APZ42_028384 (Importin subunit beta) in Daphnia magna

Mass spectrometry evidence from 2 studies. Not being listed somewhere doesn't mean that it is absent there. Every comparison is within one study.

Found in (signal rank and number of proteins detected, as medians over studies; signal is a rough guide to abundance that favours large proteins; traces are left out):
whole organism: no. 410 of 2300 (1 study)
whole body: no. 660 of 4400 (1 study)
gut: no. 980 of 5000 (1 study)